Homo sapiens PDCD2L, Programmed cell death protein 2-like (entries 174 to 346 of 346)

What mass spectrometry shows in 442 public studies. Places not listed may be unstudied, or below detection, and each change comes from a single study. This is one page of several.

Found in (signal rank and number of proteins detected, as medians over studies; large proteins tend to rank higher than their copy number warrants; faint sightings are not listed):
- COR-L24 cells; no. 4600 of 8500 (1 study)
- LNCaP AI cells; no. 4100 of 6700 (1 study)
- iPSC-derived cardiomyocytes; no. 5200 of 11000 (1 study)
- U2OS cells; no. 4300 of 7500 (8 studies, middle half 4100 to 4500)
- GAMG cells; no. 4300 of 7400 (1 study)
- SIG-M5 cells; no. 3900 of 5800 (1 study)
- kidney tubular epithelial cells; no. 4900 of 9200 (1 study)
- embryonic stem cells; no. 4800 of 9000 (3 studies, 2700 to 6100)
- CD8+ CAR-T cells; no. 4100 of 6400 (1 study)
- A549-hACE2 cells; no. 4200 of 6700 (1 study)
- NCI-H292 cells; no. 4000 of 6000 (1 study)
- BJ-5ta cells; no. 4100 of 6400 (1 study)
- DAOY cells; no. 4300 of 7000 (1 study)
- SKOV3-IP1 cells; no. 4100 of 6300 (1 study)
- CD4+ T cells; no. 4600 of 7700 (2 studies, 4100 to 5000)
- MelJuSo cells; no. 4300 of 6700 (1 study)
- SU.86.86 cells; no. 4600 of 7900 (1 study)
- PL-21 cells; no. 4000 of 5700 (1 study)
- K029A cells; no. 4300 of 6600 (1 study)
- skin organoid epidermis; no. 4500 of 7100 (1 study)
- gastric cancer cell lines; no. 4700 of 7500 (1 study)
- embryoid bodies; no. 4600 of 7200 (1 study)
- aortic endothelial cells; no. 5000 of 8600 (1 study)
- KM12SM cells; no. 4500 of 6700 (1 study)
- KM12C cells; no. 4500 of 6800 (1 study)
- Merkel cell carcinoma xenograft tumor (Homo sapiens with Mus musculus); no. 5700 of 11000 (1 study)
- Calu-3 cells; no. 4800 of 7400 (2 studies, 4300 to 5200)
- brain endothelial cells; no. 5100 of 8500 (1 study)
- MCF10A cells; no. 4800 of 7300 (4 studies, 4100 to 5900)
- BE(2)-C cells; no. 4800 of 7400 (1 study)
- SH-SY5Y cells; no. 5200 of 8400 (7 studies, 4300 to 6100)
- colon organoids; no. 4800 of 7400 (1 study)
- hESC-derived organoids; no. 4800 of 7200 (1 study)
- cholangiocytes; no. 4900 of 7500 (1 study)
- melanoma cells; no. 4900 of 7400 (1 study)
- ovarian tumor; no. 5400 of 8900 (1 study)
- TT cells; no. 5100 of 8100 (1 study)
- BT-20 cells; no. 5100 of 8100 (1 study)
- prostate cancer organoids; no. 4800 of 7100 (1 study)
- HFFF-TERT fibroblasts (Homo sapiens with Human betaherpesvirus 5); no. 5100 of 7800 (1 study)
- LM2 cells; no. 5000 of 7400 (1 study)
- WM239A cells; no. 4900 of 7100 (1 study)
- A-498 cells; no. 5000 of 7400 (1 study)
- KBM-7 cells; no. 5100 of 7500 (1 study)
- kidney endothelial cells; no. 5400 of 8500 (1 study)
- iPSC-derived astrocytes (Homo sapiens with JC polyomavirus); no. 5100 of 7600 (1 study)
- 1BR3-hTERT cells; no. 5100 of 7400 (1 study)
- lung endothelial cells; no. 5500 of 8500 (1 study)
- JJN-3 cells; no. 5500 of 8400 (1 study)
- foreskin fibroblasts; no. 5800 of 9000 (1 study)
- cardiac endothelial cells; no. 5700 of 8400 (1 study)
- blood outgrowth endothelial cells; no. 5700 of 8300 (1 study)
- liver endothelial cells; no. 5800 of 8400 (1 study)
- D283 Med cells; no. 6200 of 9600 (1 study)
- NCI-H929 cells; no. 5900 of 8500 (1 study)

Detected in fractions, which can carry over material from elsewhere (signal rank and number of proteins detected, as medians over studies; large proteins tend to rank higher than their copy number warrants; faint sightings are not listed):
- HEK293F cells, cytoplasm; no. 1100 of 5700 (1 study)
- naive pluripotent stem cells, chromatin; no. 1700 of 5600 (1 study)

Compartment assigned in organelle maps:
- cytosol; U2OS cells, A549 cells
- actin cytoskeleton, cytosol; HEK293 cells

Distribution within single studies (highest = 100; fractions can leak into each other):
- HCC1937 cells 100, HCC1954 cells 94, SK-BR-3 cells 74, HCC1187 cells 70, down to BT-549 cells 51
- HCC1599 cells 100, HCC1937 cells 70, MDA-MB-468 cells 66, HCC2157 cells 48, down to BT-549 cells 37
- induced pluripotent stem cells 100, embryoid bodies 48, foreskin fibroblasts 27
- UT-7 cells 100, PLB-985 cells 55, HL-60 cells 50, KG-1 cells 50, down to OCI-AML5 cells 10
- A375 cells 100, SH-4 cells 82, G-361 cells 61, SK-MEL-3 cells 50, down to SK-MEL-1 cells 38
- A3 cells 100, PEER cells 77, TANOUE cells 68, BE-13 cells 65, down to Kasumi-10 cells 19
- HCT116 cells 100, HEK293T cells 92, U2OS cells 61, RPE1 cells 48
- HuH-1 cells 100, HLE cells 89, Hep3B cells 83, HLF cells 81, down to SNU-387 cells 16
- BLM cells 100, K562 cells 85, Jurkat cells 76, SK-MEL-147 cells 75, down to MCF7 cells 40
- PANC-1 cells 100, AsPC-1 cells 53, HPAC cells 38, Panc 10.05 cells 28, down to SW1990 cells 16
- HuH-1 cells 100, HLE cells 88, Hep3B cells 82, HLF cells 80, down to SNU-387 cells 16
- NIH:OVCAR-3 cells 100, CaOV3 cells 34, JHOC-5 cells 32, A2780 cells 27, down to KURAMOCHI cells 24
- MOLM-16 cells 100, K562 cells 77, NOMO-1 cells 38

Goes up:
- shRPL3 with RPL3L expression vs parental RPL3-expressing cells, both with doxycycline for 8 days — human AC16 cardiomyocyte cell line cells — 1.5× (n=3)
- EBV infection (2 days) vs uninfected — primary B cells isolated from human peripheral blood and cultured — 3.2× (n=3)
- EBV infection (4 days) vs uninfected — primary B cells isolated from human peripheral blood and cultured — 3× (n=3)
- EBV infection (7 days) vs uninfected — primary B cells isolated from human peripheral blood and cultured — 2.3× (n=3)
- EBV infection (14 days) vs uninfected — primary B cells isolated from human peripheral blood and cultured — 2× (n=3)
- EBV infection (28 days) vs uninfected — primary B cells isolated from human peripheral blood and cultured — 2.2× (n=3)
- SARS-CoV-2 infection (24 h) vs mock — human Calu-3 cells — 1.6× (n=3)
- heat shock vs control — crude chromatin fraction of human HEK293 cells — 2.6× (n=3)
- 10-fold excess cysteine vs complete medium (24 h) — human HEK293T cells — 1.5× (n=4)
- 15 h (M/early G1) vs 0 h after release from palbociclib arrest — human hTERT-RPE-1 cells synchronised with palbociclib — 1.4× (n=2)
- iPSC 201B7 vs parental dermal fibroblasts — human induced pluripotent stem cells 201B7 vs human dermal fibroblasts HDF1388 in culture — 4.4× (n=3)
- chronic BRAF-inhibitor resistant vs parental, both DMSO-treated — human K029A melanoma cells — 1.5× (n=3)
- MALAT1 knockdown vs negative control — human LM3 hepatocellular carcinoma cells — 1.9× (n=3)
- LNCaP prostate cancer cells vs benign RWPE-1 cells, both in MEM — human LNCaP prostate cancer cells vs human RWPE-1 benign prostate epithelial cells — 1.9× (n=3)
- stimulation (anti-CD3/CD28, IL-12, IL-18, 18 h) vs IL-2 only — IL-2 expanded human MAIT cells isolated from blood and cultured — 3.5× (n=4)
- PC3 prostate cancer cells vs benign RWPE-1 cells, both in MEM — human PC3 prostate cancer cells vs human RWPE-1 benign prostate epithelial cells — 1.6× (n=3)
- 48 h after enzymatic dissociation vs undissociated monolayer — human induced pluripotent stem cell-derived retinal pigment epithelium monolayers — 1.4× (n=3)
- KSFM vs MEM culture medium in RWPE-1 cells — human RWPE-1 benign prostate epithelial cells — 1.6× (n=3)
- 10 µM TBBPA vs DMSO (8 days) — in vitro differentiated human SGBS adipocytes — 1.8× (n=4)
- etoposide-resistant WERI-ETOR vs parental WERI-RB1 — human WERI-RB1 retinoblastoma cells — 1.6× (n=5)

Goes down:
- gefitinib (48 h) vs untreated, both with control siRNA — human A431 epidermoid carcinoma cells — 1.3× (n=3)
- PR8 wild-type influenza A virus infection vs mock — human A549 cells — 1.7× (n=6)
- PR8 virus with NS1 F103/M106 infection vs mock — human A549 cells — 1.5× (n=6)
- 24 h after induction vs uninduced, both DMSO vehicle — chromatin fraction of human BLaER1 cells — 2.4× (n=3)
- TWS119 (7 µmol/L) vs DMSO — chronically stimulated human primary CD8+ T cells expanded in culture — 2.8× (n=3)
- doxycycline-induced EWSR1-FLI1 knockdown vs untreated — human CHLA-10 Ewing sarcoma cells with doxycycline-inducible EWSR1-FLI1 shRNA — 1.5× (n=3)
- 1% O2 vs 20% O2 for 7 days — primary human coronary artery endothelial cells cultured for 7 days — quantified only in 20% O2 (n=5)
- cortical organoids (IDMA medium) vs undifferentiated iPSCs — 10-week cortical organoids differentiated from human induced pluripotent stem cells vs human induced pluripotent stem cells (UCLiOO017-A-1 line) — quantified only in iPSC (n=3)
- LIN28B siRNA vs non-targeting control siRNA — human Daoy medulloblastoma cells — 1.5× (n=3)
- embryoid bodies vs iPSCs — embryoid bodies differentiated from human hi12 iPSCs vs human hi12 induced pluripotent stem cells — 1.9× (n=3)
- embryoid body differentiation vs undifferentiated stem cells — embryoid bodies differentiated from human H9 embryonic stem cells vs human H9 embryonic stem cells — 1.6× (n=3)
- embryoid body differentiation vs undifferentiated stem cells — embryoid bodies differentiated from human HS980 embryonic stem cells vs human HS980 embryonic stem cells — 1.5× (n=3)
- MRPS27 knockout vs wild type — human HEK293 cells — 1.6× (n=4)
- chronic heat stress 39 °C for 1 day vs 37 °C, wild type — human HEK293T cells — 2.2× (n=3)
- chronic heat stress 39 °C for 4 days vs 37 °C, wild type — human HEK293T cells — 2.3× (n=3)
- chronic heat stress 39 °C for 1 day vs 37 °C, Hsp90α knockout — human HEK293T cells — 1.7× (n=3)
- chronic heat stress 39 °C for 4 days vs 37 °C, Hsp90α knockout — human HEK293T cells — 1.8× (n=3); this study has 2 more such comparisons
- 14 days on 3D PDMS scaffolds vs day 0 — CD34-positive hematopoietic stem cells from mobilized peripheral blood of healthy donors, expanded in vitro — 2.3× (n=4)
- Torin2 (24 h) vs DMSO — human HMC3 microglial cells — 1.7× (n=3)
- DMAG-17 (3 days) vs untreated — proliferative early-passage human IMR90 lung fibroblasts — 1.8× (n=3)
- serum starvation (0.01% FBS, 1 day) vs complete medium — proliferative early-passage human IMR90 lung fibroblasts — 1.7× (n=3)
- induced hepatocytes vs iPSCs, both control — induced hepatocytes differentiated from human iPSCs in culture vs human induced pluripotent stem cells — 4.4× (n=5)
- Ngn2-induced neurons (18 days) vs hiPSCs — human hiPSC-derived Ngn2-induced neurons vs human hiPSCs — 2.5× (n=2)
- day 7 of neuronal induction vs undifferentiated iPSCs — human iPSC-derived cells carrying doxycycline-inducible NGN2, cultured feeder-free — 1.5× (n=3)
- iPSC-derived endothelial cells (day 21) vs undifferentiated iPSCs — human iPSC-derived endothelial cells vs human induced pluripotent stem cells — 2.5× (n=3)
- day 17 of differentiation vs day 0 — human induced pluripotent stem cells differentiated into keratinocytes in culture — 2.9× (n=5)
- day 3 of neuronal differentiation vs undifferentiated iPSCs — human KOLF2.1J iPSCs differentiated into neurons in culture — 5.8× (n=5)
- day 7 of neuronal differentiation vs undifferentiated iPSCs — human KOLF2.1J iPSCs differentiated into neurons in culture — 3.3× (n=5)
- day 10 of neuronal differentiation vs undifferentiated iPSCs — human KOLF2.1J iPSCs differentiated into neurons in culture — 1.8× (n=5)
- day 21 of neuronal differentiation vs undifferentiated iPSCs — human KOLF2.1J iPSCs differentiated into neurons in culture — 1.9× (n=5)
- day 28 of neuronal differentiation vs undifferentiated iPSCs — human KOLF2.1J iPSCs differentiated into neurons in culture — 2.9× (n=5)
- day 7 of differentiation vs day 0 iPSCs — human Ff-I01 iPSCs differentiated into hepatocyte-like cells in 2D culture — 1.5× (n=3)
- day 9 of differentiation vs day 0 iPSCs — human Ff-I01 iPSCs differentiated into hepatocyte-like cells in 2D culture — 1.9× (n=3)
- day 11 of differentiation vs day 0 iPSCs — human Ff-I01 iPSCs differentiated into hepatocyte-like cells in 2D culture — 2.2× (n=3)
- day 13 of differentiation vs day 0 iPSCs — human Ff-I01 iPSCs differentiated into hepatocyte-like cells in 2D culture — 2.6× (n=3); this study has 2 more such comparisons
- PMA vs untreated, in SNORD98-inactivated cells — human K562 cells with SNORD98 gene inactivated — 1.9× (n=4)
- PMA vs untreated, in SNORD91A-inactivated cells — human K562 cells with SNORD91A gene inactivated — 1.6× (n=4)
- co-culture with neural progenitor cells vs spheroids alone — human MCF-7 breast cancer cells FACS-sorted from 3D spheroids — 1.4× (n=4)
- human plasma-like medium vs conventional DMEM, both in 2D culture — human MCF-7 breast cancer cells — quantified only in 2D conventional (n=4)
- long-term estrogen-deprived (LTED) cells in their own estrogen-free medium vs parental cells in normal medium — human MCF7 breast cancer cells — 1.8× (n=3)
- long-term estrogen deprivation vs parental regular medium — human MCF7 breast cancer cells — 1.7× (n=3)
- palbociclib (7 days) vs DMSO, in serum-containing medium — human MDA-MB-231 breast cancer cells — 2× (n=2)
- palbociclib (7 days) vs DMSO, serum-free medium for the last 24 h — human MDA-MB-231 breast cancer cells — 1.3× (n=3)
- radioresistant vs parental (radiosensitive) — human MDA-MB-231 triple-negative breast cancer cells — 2.5× (n=3)
- talazoparib (50 nM, 48 h) vs DMSO — human MEL202 uveal melanoma cells with SF3B1 R625G mutation — 1.6× (n=3)
- WEHI-092 (10 µM, 24 h) vs DMSO — human MiaPaCa-2 pancreatic cancer cells — 1.5× (n=5)
- dexamethasone plus spironolactone 10 µM vs solvent control — human MM1.S multiple myeloma cells — 1.7× (n=4)
- DOT1L inhibitor plus EZH2 inhibitor vs DMSO — human OCI-Ly8 diffuse large B cell lymphoma cells — 1.9× (n=4)
- day 59 duct-like organoids vs day 13 pancreatic progenitors — pancreatic cells differentiated in vitro from human embryonic stem cell line HUES8 — 1.4× (n=3)
- 5 uM brequinar (24 h) vs DMSO — human PaTu-8902 pancreatic cancer cells — 1.3× (n=3)
- olaparib plus abiraterone (24 h) vs untreated — patient-derived organoids from metastatic prostate cancer (line B110L) — 1.7× (n=2)
- olaparib plus abiraterone vs olaparib alone (24 h) — patient-derived organoids from metastatic prostate cancer (line B110L) — 1.7× (n=2)
- palbociclib 6 days vs 2 days — human RPE1 cells arrested in G1 with palbociclib — 1.9× (n=3)
- MZ1-resistant vs parental — human SUM159 breast cancer cells — 5.5× (n=4)
- SW620 vs SW480 cells — human SW620 colorectal adenocarcinoma cells vs human SW480 colorectal adenocarcinoma cells — 1.8× (n=3)
- PMA-differentiated M0 macrophages vs undifferentiated THP-1 monocytes — PMA-differentiated human THP-1 macrophages vs human THP-1 cells — 2.5× (n=3)
- 2% DMSO vs N2B27 medium without DMSO — human naive pluripotent stem cells differentiated in 2D culture toward trophectoderm — 1.6×
- aging vs control — human WI-38 fibroblast cells — 2.1×

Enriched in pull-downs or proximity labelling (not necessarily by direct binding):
- RP11-433J24.5 microprotein pull-down vs FLAG control — anti-FLAG pull-downs from human cells expressing FLAG-tagged constructs — 2.7× (n=3)
- RAF1 catalytic domain-TurboID vs GFP-TurboID, both in full medium — streptavidin pull-downs of biotinylated proteins from human cells with doxycycline-inducible TurboID fusions — quantified only in CAT full medium (n=3)
- wild-type FUBI-eS30-StHA pull-down vs HASt-GFP pull-down — StrepTactin pull-downs from human HEK293 Flp-In T-REx cells — quantified only in FUBI-eS30 WT (n=3)
- G73,74A FUBI-eS30-StHA pull-down vs HASt-GFP pull-down — StrepTactin pull-downs from human HEK293 Flp-In T-REx cells — quantified only in G73,74A mutant (n=3)
- G74V FUBI-eS30-StHA pull-down vs HASt-GFP pull-down — StrepTactin pull-downs from human HEK293 Flp-In T-REx cells — quantified only in G74V mutant (n=3)
- anti-CCT3 IP vs mock IgG IP, nuclear fraction — pull-downs from the nuclear fraction of DSP-crosslinked human HEK293-F cells — quantified only in nucleus CCT3 (n=4)
- NDUFAB1-FLAG pull-down vs wild-type control pull-down — anti-FLAG pull-downs from human HEK293T cells — quantified only in NDUFAB1-FLAG (n=3)
- HA-NS1 (F103/M106, G184) pull-down vs untransfected control — anti-HA pull-downs from human HEK293T cells — quantified only in NS1 FM/G (n=4)
- full-length HA-NS1 (PR8, S103/I106, G184) pull-down vs untransfected control — anti-HA pull-downs from human HEK293T cells — quantified only in NS1 R/SI/G (n=4)
- SAD P protein S179P mutant pull-down vs negative control pull-down — pull-downs from human HEK293T cells — 3.1× (n=3)
- DDR1 pY484 phosphopeptide pull-down vs blocked beads — pull-downs from a mixed lysate of human Jurkat, MCF-7, MV4-11 and SK-N-BE2 cells — 4.2× (n=14, technical repeats)
- MFN2 pull-down vs IgG control pull-down, in wild-type cells — anti-MFN2 immunoprecipitations from human MShef11 embryonic stem cells vs anti-IgG control immunoprecipitations from human MShef11 embryonic stem cells — 2.1× (n=3)
- GFP-VPS4a pull-down vs GFP control pull-down — anti-GFP pull-downs from human U2OS cells — 4.1× (n=3)

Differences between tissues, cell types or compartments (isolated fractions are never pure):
- nucleus vs cytosol, resting cells — Homo sapiens CD4+ T cells — 3.3× lower (n=3)
- fibroblasts vs iPSCs — Homo sapiens — 3.4× lower (n=3)
- foreskin fibroblasts vs H9 embryonic stem cells — Homo sapiens — 1.5× lower (n=3)
- immortalized HCMEC/D3 cells vs primary HBMVEC — Homo sapiens — 1.7× higher (n=3)
- nuclear fraction vs cytoplasmic fraction — Homo sapiens HEK293F cells — 1.9× lower (n=4)
- HLE cells vs PH5CH hepatocytes — Homo sapiens — 2× higher (n=3)
- KURAMOCHI vs NIHOVCAR3 cells — Homo sapiens — 4.3× lower (n=6)
- RKO cells vs iPSCs — Homo sapiens — 1.3× lower (n=3)
- SCC-25 cells vs HSC-6 cells — Homo sapiens — 2× lower (n=3)

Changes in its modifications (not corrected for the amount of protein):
- S20 phosphorylation (Q9BRP1): MRTX1257 (72 h) vs DMSO — human NCI-H358 lung cancer cells — 1.6× lower (n=4)